Tribbles homolog 3 (TRIB3) in Homo sapiens

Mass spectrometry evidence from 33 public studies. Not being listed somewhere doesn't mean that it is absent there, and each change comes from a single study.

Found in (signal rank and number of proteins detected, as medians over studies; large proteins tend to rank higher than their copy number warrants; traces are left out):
• SW480 and SW620 cells [no. 2500 of 3700 (1 study)]
• SW620 cells [no. 3300 of 6500 (1 study)]
• THP-1 cells [no. 4200 of 6400 (1 study)]
• K562 cells [no. 4700 of 7700 (1 study)]
• LS180 cells [no. 6300 of 11000 (1 study)]

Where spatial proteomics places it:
• nucleus [NCI-H1568 cells, NCI-H1975 cells, NCI-H2009 cells]
• nucleosol [MCF7 cells]

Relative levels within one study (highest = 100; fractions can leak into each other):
• HCC70 cells 100, SK-BR-3 cells 96, HCC1937 cells 92, HCC1569 cells 55, down to HCC1187 cells 41
• HCC1419 cells 100, HCC1143 cells 58, HCC38 cells 57, MCF7 cells 53, down to MDA-MB-157 cells 31
• SUM185PE cells 100, MDA-MB-468 cells 96, HCC1937 cells 83, MDA-MB-453 cells 68, down to BT-549 cells 55
• NALL-1 cells 100, HAL-01 cells 75, TANOUE cells 75, NALM-6 cells 68, down to Kasumi-2 cells 18

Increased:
• human H460 lung cancer cells; TM9SF2 knockdown vs non-targeting shRNA control: 1.6x (n=3)
• human HEK cells with inducible His-tagged AFG3L2; doxycycline-induced AFG3L2 E408Q vs uninduced (DMSO): 4.7x (n=5)
• human HEK cells with inducible His-tagged SPG7; doxycycline-induced SPG7 E409Q vs uninduced (DMSO): 14x (n=5)
• human HEK293T cells; MLN4924 (2 µM, 6 h) vs DMSO: 4x (n=3)
• human HEK293T cells; MLN4924 (2 µM, 24 h) vs DMSO: 3.1x (n=3)
• human HepG2 hepatoma cells; diclofenac plus interleukin-6 vs interleukin-6 alone: 9.9x (n=3)
• human HepG2 hepatoma cells; diclofenac vs DMSO vehicle: 11x (n=3)
• human HepG2 cells; PRMT6 knockout vs none, both in JMJD5 knockout cells: 1.7x (n=3)
• human HT-1080 fibrosarcoma cells; elesclomol with CuCl2 vs vehicle (DMSO): 1.9x (n=3)
• human Huh7 hepatoma cells; 10 mM FAC vs untreated: 2.3x (n=4)
• human Huh7 hepatoma cells; 10 mM FAC with copper vs untreated: 3.3x (n=4)
• proliferative early-passage human IMR90 lung fibroblasts; serum starvation (0.01% FBS, 1 day) vs complete medium: quantified only in Starvation (n=3)
• human IMR90 lung fibroblasts; 8 uM Bortezomib (4 h) vs untreated, proliferative cells: quantified only in Prolif. + Bortezomib (n=4)
• human IMR90 lung fibroblasts; 8 uM Bortezomib (4 h) vs untreated, senescent cells: quantified only in Senescent + Bortezomib (n=4)
• human JeKo-1 mantle cell lymphoma cells with CRISPR activation; CTL019 CAR-T cells (3 days) vs no CAR-T cells, non-targeting control: 1.8x (n=3)
• human LNCaP prostate cancer cells; GC7 vs untreated: 5.1x (n=3)
• human MIA PaCa-2 pancreatic cancer cells; JPH203 vs untreated: 2.6x (n=3)
• human NCI-H1944 lung adenocarcinoma cells; IFN-γ (24 h) vs no IFN-γ, both with PTP4A1 siRNA: 2.9x (n=3)
• human NCI-H1944 lung adenocarcinoma cells; IFN-γ (48 h) vs no IFN-γ, both with PTP4A1 siRNA: 2.2x (n=3)
• human PC3 cells; compound T (48 h) vs DMSO: 5.2x (n=3)
• human PC-3 prostate cancer cells; β-boswellic acid (50 µM, 48 h) vs untreated: 2.1x (n=3)
• in vitro differentiated human SGBS adipocytes; 10 µM TBBPA vs DMSO (8 days): quantified only in TBBPA 10 µM 8d (n=4)
• human SW620 colorectal adenocarcinoma cells vs human SW480 colorectal adenocarcinoma cells; SW620 vs SW480 cells: 1.4x (n=3)
• human TOV-112D ovarian cancer cells treated with transfection reagent; tRNALeu(TAA) transfection vs no tRNA, both with 100 nM camptothecin: 1.6x (n=3)
• human VL-17A cells (HepG2 derivative overexpressing alcohol dehydrogenase and CYP2E1); 100 mM ethanol for 48 h vs untreated: 2.9x (n=5)

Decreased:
• human A375 melanoma cells; CR-1-31-B (10 nM, 36 h) vs DMSO: quantified only in A375 DMSO (n=4)
• BRAF-inhibitor-resistant human A375R melanoma cells selected with PLX4032 vs human A375 melanoma cells; BRAF-inhibitor-resistant A375R vs parental A375, both DMSO-treated: 1.7x (n=4)
• human A431 epidermoid carcinoma cells; gefitinib (48 h) vs untreated, both with control siRNA: 1.4x (n=3)
• human A431 epidermoid carcinoma cells; gefitinib (24 h) vs untreated, both with BCL6 siRNA: 1.5x (n=3)
• human PSN1 pancreatic cancer cells; JNJ-64619178 plus indisulam (96 h) vs DMSO: 2x (n=8)

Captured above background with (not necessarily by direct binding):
• anti-GFP pull-downs from human HEK293T cells transiently expressing GFP-fusion proteins; GFP-TRIB3 pull-down vs GFP alone: 47000x (n=3)
• anti-GFP pull-downs from human HEK293T cells transiently expressing GFP-fusion proteins; GFP-TRIB3 N-terminal deletion pull-down vs GFP alone: 29000x (n=3)
• anti-GFP pull-downs from human HEK293T cells transiently expressing GFP-fusion proteins; GFP-TRIB3 C-terminal deletion pull-down vs GFP alone: 45000x (n=3)
• native mononucleosome chromatin immunoprecipitates from human HEK293T cells; VPS72 antibody IP vs GFP antibody IP: quantified only in VPS72 IP (n=2)
• streptavidin pull-downs of biotinylated proteins from human RKO cells expressing TurboID-TRIM52 vs streptavidin pull-downs of biotinylated proteins from human RKO cells expressing TurboID-EGFP; TurboID-TRIM52 pull-down vs TurboID-EGFP pull-down, both with epoxomicin: 2.6x (n=3)